== RFC4 (Replication factor C subunit 4) in Sus scrofa ==

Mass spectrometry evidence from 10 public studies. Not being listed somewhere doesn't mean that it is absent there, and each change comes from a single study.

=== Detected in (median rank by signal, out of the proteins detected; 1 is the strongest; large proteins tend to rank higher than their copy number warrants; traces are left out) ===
- pancreatic ductal organoids: rank 1700 of 8300 (1 study)
- IPEC-J2 cells: rank 930 of 2000 (1 study)
- pancreas: rank 2200 of 6500 (2 studies, 2000 to 2400)
- granulosa cells: rank 1700 of 3700 (2 studies, 1000 to 2400)
- peripheral blood mononuclear cells: rank 1500 of 2800 (1 study)
- IPEC-J2 cells (Sus scrofa with Salmonella enterica): rank 1400 of 2100 (1 study)
- cecum: rank 1800 of 3500 (1 study)
- distal colon: rank 1800 of 3200 (1 study)
- anterior pituitary cells: rank 2700 of 6400 (1 study)
- liver: rank 3300 of 5600 (1 study)